## XP_020922814, collagen alpha-1(I) chain isoform X3, Sus scrofa

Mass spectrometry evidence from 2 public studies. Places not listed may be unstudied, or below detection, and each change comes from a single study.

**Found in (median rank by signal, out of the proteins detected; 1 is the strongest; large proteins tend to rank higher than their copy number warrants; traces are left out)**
* adenohypophysis | #260 of 2600 (1 study)
* liver | #450 of 1500 (1 study)

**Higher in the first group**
* adenohypophysis of 6-month-old pigs; GHR knockout vs wild type: 1.6-fold (n=4)